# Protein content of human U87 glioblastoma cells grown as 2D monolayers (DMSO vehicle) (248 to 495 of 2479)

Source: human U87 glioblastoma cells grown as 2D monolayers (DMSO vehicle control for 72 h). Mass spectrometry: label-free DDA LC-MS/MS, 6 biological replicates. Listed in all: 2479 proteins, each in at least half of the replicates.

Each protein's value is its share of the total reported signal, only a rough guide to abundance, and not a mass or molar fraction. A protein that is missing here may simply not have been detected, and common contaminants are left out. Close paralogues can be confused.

| rank | gene name | name | amount (%) |
| --- | --- | --- | --- |
| 248 | RTN3 | Reticulon-3 | 0.084 |
| 249 | XRCC5 | X-ray repair cross-complementing protein 5 | 0.084 |
| 250 | CAPN1 | Calpain-1 catalytic subunit | 0.084 |
| 251 | CCT7 | T-complex protein 1 subunit eta | 0.084 |
| 252 | IDH1 | Isocitrate dehydrogenase [NADP] cytoplasmic | 0.084 |
| 253 | G6PD | Glucose-6-phosphate 1-dehydrogenase | 0.084 |
| 254 | NUP98 | Nuclear pore complex protein Nup98-Nup96 | 0.083 |
| 255 | S100A11 | Protein S100-A11 | 0.082 |
| 256 | IPO5 | Importin-5 | 0.082 |
| 257 | MYO1C | Unconventional myosin-Ic | 0.082 |
| 258 | PRPF38B | Pre-mRNA-splicing factor 38B | 0.082 |
| 259 | SCAMP3 | Secretory carrier-associated membrane protein 3 | 0.082 |
| 260 | RPS11 | Small ribosomal subunit protein uS17 | 0.081 |
| 261 | CYP1B1 | Cytochrome P450 1B1 | 0.081 |
| 262 | RECQL | ATP-dependent DNA helicase Q1 | 0.08 |
| 263 | PSMB2 | Proteasome subunit beta type-2 | 0.08 |
| 264 | ANXA6 | Annexin A6 | 0.08 |
| 265 | RPL13 | Large ribosomal subunit protein eL13 | 0.08 |
| 266 | SET | Protein SET | 0.079 |
| 267 | SSB | Lupus La protein | 0.079 |
| 268 | CCT3 | T-complex protein 1 subunit gamma | 0.079 |
| 269 | ACSS2 | Acetyl-coenzyme A synthetase, cytoplasmic | 0.079 |
| 270 | GNA11 | Guanine nucleotide-binding protein subunit alpha-11 | 0.078 |
| 271 | RPS15A | Small ribosomal subunit protein uS8 | 0.078 |
| 272 | STT3B | Dolichyl-diphosphooligosaccharide--protein glycosyltransferase subunit STT3B | 0.078 |
| 273 | IDE | Insulin-degrading enzyme | 0.077 |
| 274 | MAP2K1 | Dual specificity mitogen-activated protein kinase kinase 1 | 0.076 |
| 275 | VPS35 | Vacuolar protein sorting-associated protein 35 | 0.076 |
| 276 | CCT4 | T-complex protein 1 subunit delta | 0.075 |
| 277 | ZMPSTE24 | CAAX prenyl protease 1 homolog | 0.075 |
| 278 | HPCAL1 | Hippocalcin-like protein 1 | 0.074 |
| 279 | RPS14 | Small ribosomal subunit protein uS11 | 0.074 |
| 280 | CAD | Multifunctional protein CAD | 0.073 |
| 281 | DHX9 | ATP-dependent RNA helicase A | 0.073 |
| 282 | IQSEC2 | IQ motif and SEC7 domain-containing protein 2 | 0.072 |
| 283 | CFL1 | Cofilin-1 | 0.072 |
| 284 | LMAN1 | Protein ERGIC-53 | 0.072 |
| 285 | GFPT2 | Glutamine--fructose-6-phosphate aminotransferase [isomerizing] 2 | 0.071 |
| 286 | CLIC4 | Chloride intracellular channel protein 4 | 0.07 |
| 287 | SNRNP200 | U5 small nuclear ribonucleoprotein 200 kDa helicase | 0.07 |
| 288 | ATP5F1B | ATP synthase F(1) complex subunit beta, mitochondrial | 0.069 |
| 289 | RPL17 | Large ribosomal subunit protein uL22 | 0.069 |
| 290 | CPNE1 | Copine-1 | 0.069 |
| 291 | RPL10A | Large ribosomal subunit protein uL1 | 0.069 |
| 292 | COPG1 | Coatomer subunit gamma-1 | 0.069 |
| 293 | AP2A1 | AP-2 complex subunit alpha-1 | 0.069 |
| 294 | IPO7 | Importin-7 | 0.069 |
| 295 | DHCR7 | 7-dehydrocholesterol reductase | 0.068 |
| 296 | NME1 | Nucleoside diphosphate kinase A | 0.068 |
| 297 | EIF3A | Eukaryotic translation initiation factor 3 subunit A | 0.068 |
| 298 | DRG2 | Developmentally-regulated GTP-binding protein 2 | 0.068 |
| 299 | DHCR24 | Delta(24)-sterol reductase | 0.067 |
| 300 | SAMM50 | Sorting and assembly machinery component 50 homolog | 0.067 |
| 301 | GPD2 | Glycerol-3-phosphate dehydrogenase, mitochondrial | 0.067 |
| 302 | CRYBG1 | Beta/gamma crystallin domain-containing protein 1 | 0.067 |
| 303 | ARF3 | ADP-ribosylation factor 3 | 0.067 |
| 304 | PRPF6 | Pre-mRNA-processing factor 6 | 0.066 |
| 305 | EIF3B | Eukaryotic translation initiation factor 3 subunit B | 0.066 |
| 306 | DDX39A | ATP-dependent RNA helicase DDX39A | 0.066 |
| 307 | MMP14 | Matrix metalloproteinase-14 | 0.066 |
| 308 | EIF5B | Eukaryotic translation initiation factor 5B | 0.065 |
| 309 | VCP | Transitional endoplasmic reticulum ATPase | 0.065 |
| 310 | GSN | Gelsolin | 0.065 |
| 311 | RASA1 | Ras GTPase-activating protein 1 | 0.065 |
| 312 | PDCD6 | Programmed cell death protein 6 | 0.065 |
| 313 | ARHGEF2 | Rho guanine nucleotide exchange factor 2 | 0.064 |
| 314 | RAB3GAP1 | Rab3 GTPase-activating protein catalytic subunit | 0.064 |
| 315 | PGM1 | Phosphoglucomutase-1 | 0.064 |
| 316 | MYBBP1A | Myb-binding protein 1A | 0.064 |
| 317 | PSMD1 | 26S proteasome non-ATPase regulatory subunit 1 | 0.064 |
| 318 | TEX10 | Testis-expressed protein 10 | 0.064 |
| 319 | CD44 | CD44 antigen | 0.064 |
| 320 | SLC3A2 | Amino acid transporter heavy chain SLC3A2 | 0.064 |
| 321 | RPL37 | Large ribosomal subunit protein eL37 | 0.064 |
| 322 | WDR11 | WD repeat-containing protein 11 | 0.064 |
| 323 | DNAJA1 | DnaJ homolog subfamily A member 1 | 0.063 |
| 324 | EBP | 3-beta-hydroxysteroid-Delta(8),Delta(7)-isomerase | 0.063 |
| 325 | TFRC | Transferrin receptor protein 1 | 0.063 |
| 326 | SEC22B | Vesicle-trafficking protein SEC22b | 0.063 |
| 327 | ETFB | Electron transfer flavoprotein subunit beta | 0.063 |
| 328 | SRRM1 | Serine/arginine repetitive matrix protein 1 | 0.062 |
| 329 | SEPTIN2 | Septin-2 | 0.062 |
| 330 | STAT3 | Signal transducer and activator of transcription 3 | 0.062 |
| 331 | HEXB | Beta-hexosaminidase subunit beta | 0.062 |
| 332 | ATIC | Bifunctional purine biosynthesis protein ATIC | 0.062 |
| 333 | SNX1 | Sorting nexin-1 | 0.062 |
| 334 | SHMT2 | Serine hydroxymethyltransferase, mitochondrial | 0.061 |
| 335 | LARS1 | Leucine--tRNA ligase, cytoplasmic | 0.061 |
| 336 | EIF5A | Eukaryotic translation initiation factor 5A-1 | 0.061 |
| 337 | DHX15 | ATP-dependent RNA helicase DHX15 | 0.061 |
| 338 | HDLBP | Vigilin | 0.061 |
| 339 | RPS25 | Small ribosomal subunit protein eS25 | 0.06 |
| 340 | RPL22 | Large ribosomal subunit protein eL22 | 0.06 |
| 341 | PHKB | Phosphorylase b kinase regulatory subunit beta | 0.059 |
| 342 | FLNB | Filamin-B | 0.059 |
| 343 | PPIH | Peptidyl-prolyl cis-trans isomerase H | 0.059 |
| 344 | RPL9 | Large ribosomal subunit protein uL6 | 0.059 |
| 345 | HSP90AA4P | Putative heat shock protein HSP 90-alpha A4 | 0.058 |
| 346 | HSPA9 | Stress-70 protein, mitochondrial | 0.058 |
| 347 | TARS2 | Threonine--tRNA ligase, mitochondrial | 0.058 |
| 348 | HSD17B12 | Very-long-chain 3-oxoacyl-CoA reductase | 0.058 |
| 349 | HARS1 | Histidine--tRNA ligase, cytoplasmic | 0.058 |
| 350 | C3 | Complement C3 | 0.058 |
| 351 | CTSD | Cathepsin D | 0.058 |
| 352 | AP1G1 | AP-1 complex subunit gamma-1 | 0.058 |
| 353 | COPA | Coatomer subunit alpha | 0.058 |
| 354 | SFPQ | Splicing factor, proline- and glutamine-rich | 0.058 |
| 355 | CAP1 | Adenylyl cyclase-associated protein 1 | 0.057 |
| 356 | GORASP2 | Golgi reassembly-stacking protein 2 | 0.057 |
| 357 | PSMA5 | Proteasome subunit alpha type-5 | 0.057 |
| 358 | CCT8 | T-complex protein 1 subunit theta | 0.057 |
| 359 | RPS24 | Small ribosomal subunit protein eS24 | 0.056 |
| 360 | CORO1C | Coronin-1C | 0.056 |
| 361 | PRDX6 | Peroxiredoxin-6 | 0.056 |
| 362 | CHMP4A | Charged multivesicular body protein 4a | 0.056 |
| 363 | RPS3 | Small ribosomal subunit protein uS3 | 0.056 |
| 364 | KDELR2 | ER lumen protein-retaining receptor 2 | 0.056 |
| 365 | PPP1CC | Serine/threonine-protein phosphatase PP1-gamma catalytic subunit | 0.056 |
| 366 | UBA1 | Ubiquitin-like modifier-activating enzyme 1 | 0.056 |
| 367 | CAPZA1 | F-actin-capping protein subunit alpha-1 | 0.055 |
| 368 | DPYSL2 | Dihydropyrimidinase-related protein 2 | 0.055 |
| 369 | TPI1 | Triosephosphate isomerase | 0.055 |
| 370 | EIF3L | Eukaryotic translation initiation factor 3 subunit L | 0.055 |
| 371 | TRAP1 | Heat shock protein 75 kDa, mitochondrial | 0.055 |
| 372 | SQOR | Sulfide:quinone oxidoreductase, mitochondrial | 0.055 |
| 373 | RPS6KA3 | Ribosomal protein S6 kinase alpha-3 | 0.054 |
| 374 | AHCYL1 | S-adenosylhomocysteine hydrolase-like protein 1 | 0.054 |
| 375 | NPEPPS | Puromycin-sensitive aminopeptidase | 0.054 |
| 376 | RPS16 | Small ribosomal subunit protein uS9 | 0.054 |
| 377 | WDR1 | WD repeat-containing protein 1 | 0.054 |
| 378 | MRPS9 | Small ribosomal subunit protein uS9m | 0.053 |
| 379 | EPHX1 | Epoxide hydrolase 1 | 0.053 |
| 380 | NUP205 | Nuclear pore complex protein Nup205 | 0.053 |
| 381 | AKR1C3 | Aldo-keto reductase family 1 member C3 | 0.052 |
| 382 | SACM1L | Phosphatidylinositol-3-phosphatase SAC1 | 0.052 |
| 383 | VRK1 | Serine/threonine-protein kinase VRK1 | 0.052 |
| 384 | USP14 | Ubiquitin carboxyl-terminal hydrolase 14 | 0.052 |
| 385 | NARS1 | Asparagine--tRNA ligase, cytoplasmic | 0.052 |
| 386 | TARS1 | Threonine--tRNA ligase 1, cytoplasmic | 0.052 |
| 387 | RPN2 | Dolichyl-diphosphooligosaccharide--protein glycosyltransferase subunit 2 | 0.051 |
| 388 | PPIB | Peptidyl-prolyl cis-trans isomerase B | 0.051 |
| 389 | SAFB | Scaffold attachment factor B1 | 0.051 |
| 390 | PRDX1 | Peroxiredoxin-1 | 0.051 |
| 391 | RAB35 | Ras-related protein Rab-35 | 0.05 |
| 392 | NOP58 | Nucleolar protein 58 | 0.05 |
| 393 | EZR | Ezrin | 0.05 |
| 394 | EIF2S3 | Eukaryotic translation initiation factor 2 subunit 3 | 0.05 |
| 395 | LRRC59 | Leucine-rich repeat-containing protein 59 | 0.05 |
| 396 | NQO1 | NAD(P)H dehydrogenase [quinone] 1 | 0.05 |
| 397 | ASNS | Asparagine synthetase [glutamine-hydrolyzing] | 0.049 |
| 398 | HM13 | Signal peptide peptidase | 0.049 |
| 399 | PDXK | Pyridoxal kinase | 0.049 |
| 400 | SRPRA | Signal recognition particle receptor subunit alpha | 0.049 |
| 401 | HSPD1 | 60 kDa heat shock protein, mitochondrial | 0.049 |
| 402 | AHNAK | Neuroblast differentiation-associated protein AHNAK | 0.049 |
| 403 | KHDRBS1 | KH domain-containing, RNA-binding, signal transduction-associated protein 1 | 0.049 |
| 404 | ATP5PB | ATP synthase peripheral stalk subunit b, mitochondrial | 0.048 |
| 405 | SEC24D | Protein transport protein Sec24D | 0.048 |
| 406 | CLPTM1 | Putative lipid scramblase CLPTM1 | 0.047 |
| 407 | PSMB4 | Proteasome subunit beta type-4 | 0.047 |
| 408 | TBK1 | Serine/threonine-protein kinase TBK1 | 0.047 |
| 409 | KARS1 | Lysine--tRNA ligase | 0.047 |
| 410 | TUFM | Elongation factor Tu, mitochondrial | 0.047 |
| 411 | FLNC | Filamin-C | 0.047 |
| 412 | RARS1 | Arginine--tRNA ligase, cytoplasmic | 0.047 |
| 413 | ACTR3 | Actin-related protein 3 | 0.046 |
| 414 | PYGL | Glycogen phosphorylase, liver form | 0.046 |
| 415 | YWHAB | 14-3-3 protein beta/alpha | 0.046 |
| 416 | CAPG | Macrophage-capping protein | 0.046 |
| 417 | DPP4 | Dipeptidyl peptidase 4 | 0.046 |
| 418 | AP2S1 | AP-2 complex subunit sigma | 0.046 |
| 419 | EIF2S1 | Eukaryotic translation initiation factor 2 subunit 1 | 0.045 |
| 420 | PDIA3 | Protein disulfide-isomerase A3 | 0.045 |
| 421 | PRAF2 | PRA1 family protein 2 | 0.045 |
| 422 | USP5 | Ubiquitin carboxyl-terminal hydrolase 5 | 0.045 |
| 423 | GPD1L | Glycerol-3-phosphate dehydrogenase 1-like protein | 0.045 |
| 424 | H1-2 | Histone H1.2 | 0.044 |
| 425 | RPS15 | Small ribosomal subunit protein uS19 | 0.044 |
| 426 | WASHC4 | WASH complex subunit 4 | 0.044 |
| 427 | RPS20 | Small ribosomal subunit protein uS10 | 0.044 |
| 428 | RPL24 | Large ribosomal subunit protein eL24 | 0.044 |
| 429 | ILF2 | Interleukin enhancer-binding factor 2 | 0.044 |
| 430 | PHB2 | Prohibitin-2 | 0.043 |
| 431 | CCT5 | T-complex protein 1 subunit epsilon | 0.043 |
| 432 | RPSA | Small ribosomal subunit protein uS2 | 0.043 |
| 433 | DHRS7 | Dehydrogenase/reductase SDR family member 7 | 0.043 |
| 434 | PIGT | GPI-anchor transamidase component PIGT | 0.043 |
| 435 | COPE | Coatomer subunit epsilon | 0.043 |
| 436 | HADHB | Trifunctional enzyme subunit beta, mitochondrial | 0.043 |
| 437 | ARPC2 | Actin-related protein 2/3 complex subunit 2 | 0.043 |
| 438 | FSCN1 | Fascin | 0.043 |
| 439 | RAB5C | Ras-related protein Rab-5C | 0.043 |
| 440 | SLFN5 | Schlafen family member 5 | 0.043 |
| 441 | ERP44 | Endoplasmic reticulum resident protein 44 | 0.042 |
| 442 | ATP6V1A | V-type proton ATPase catalytic subunit A | 0.042 |
| 443 | SLC16A2 | Monocarboxylate transporter 8 | 0.042 |
| 444 | MAN1A1 | Mannosyl-oligosaccharide 1,2-alpha-mannosidase IA | 0.042 |
| 445 | ATAD3A | ATPase family AAA domain-containing protein 3A | 0.041 |
| 446 | COPB1 | Coatomer subunit beta | 0.041 |
| 447 | MLEC | Malectin | 0.041 |
| 448 | NASP | Nuclear autoantigenic sperm protein | 0.041 |
| 449 | HNRNPU | Heterogeneous nuclear ribonucleoprotein U | 0.041 |
| 450 | RUVBL2 | RuvB-like 2 | 0.04 |
| 451 | DPP3 | Dipeptidyl peptidase 3 | 0.04 |
| 452 | SPTAN1 | Spectrin alpha chain, non-erythrocytic 1 | 0.04 |
| 453 | SRSF3 | Serine/arginine-rich splicing factor 3 | 0.04 |
| 454 | PDLIM5 | PDZ and LIM domain protein 5 | 0.04 |
| 455 | QARS1 | Glutamine--tRNA ligase | 0.04 |
| 456 | PAPSS2 | Bifunctional 3'-phosphoadenosine 5'-phosphosulfate synthase 2 | 0.04 |
| 457 | COX7B | Cytochrome c oxidase subunit 7B, mitochondrial | 0.04 |
| 458 | NAA25 | N-alpha-acetyltransferase 25, NatB auxiliary subunit | 0.039 |
| 459 | TXNRD1 | Thioredoxin reductase 1, cytoplasmic | 0.039 |
| 460 | TFG | Protein TFG | 0.039 |
| 461 | SLC25A11 | Mitochondrial 2-oxoglutarate/malate carrier protein | 0.039 |
| 462 | RBMX | RNA-binding motif protein, X chromosome | 0.039 |
| 463 | PTPN11 | Tyrosine-protein phosphatase non-receptor type 11 | 0.039 |
| 464 | FDPS | Farnesyl pyrophosphate synthase | 0.039 |
| 465 | UBE2I | SUMO-conjugating enzyme UBC9 | 0.039 |
| 466 | PRKCA | Protein kinase C alpha type | 0.038 |
| 467 | NUDC | Nuclear migration protein nudC | 0.038 |
| 468 | RTN4 | Reticulon-4 | 0.038 |
| 469 | CRTAP | Cartilage-associated protein | 0.038 |
| 470 | MYO1E | Unconventional myosin-Ie | 0.038 |
| 471 | RPL27A | Large ribosomal subunit protein uL15 | 0.038 |
| 472 | CORO1B | Coronin-1B | 0.038 |
| 473 | TXN | Thioredoxin | 0.038 |
| 474 | PSMD6 | 26S proteasome non-ATPase regulatory subunit 6 | 0.038 |
| 475 | EIF4G1 | Eukaryotic translation initiation factor 4 gamma 1 | 0.038 |
| 476 | ALDH18A1 | Delta-1-pyrroline-5-carboxylate synthase | 0.038 |
| 477 | DEK | Protein DEK | 0.037 |
| 478 | FERMT2 | Fermitin family homolog 2 | 0.037 |
| 479 | TOP1 | DNA topoisomerase 1 | 0.037 |
| 480 | UQCRC2 | Cytochrome b-c1 complex subunit 2, mitochondrial | 0.037 |
| 481 | IMMT | MICOS complex subunit MIC60 | 0.037 |
| 482 | PLOD2 | Procollagen-lysine,2-oxoglutarate 5-dioxygenase 2 | 0.037 |
| 483 | RDH11 | Retinol dehydrogenase 11 | 0.037 |
| 484 | LMNB1 | Lamin-B1 | 0.037 |
| 485 | NUP93 | Nuclear pore complex protein Nup93 | 0.037 |
| 486 | VAMP3 | Vesicle-associated membrane protein 3 | 0.036 |
| 487 | HUWE1 | E3 ubiquitin-protein ligase HUWE1 | 0.036 |
| 488 | RPS17 | Small ribosomal subunit protein eS17 | 0.036 |
| 489 | GSS | Glutathione synthetase | 0.036 |
| 490 | PSME1 | Proteasome activator complex subunit 1 | 0.036 |
| 491 | ATP6V0D1 | V-type proton ATPase subunit d 1 | 0.036 |
| 492 | MDH2 | Malate dehydrogenase, mitochondrial | 0.036 |
| 493 | UCHL1 | Ubiquitin carboxyl-terminal hydrolase isozyme L1 | 0.036 |
| 494 | HSPB1 | Heat shock protein beta-1 | 0.036 |
| 495 | TGM2 | Protein-glutamine gamma-glutamyltransferase 2 | 0.036 |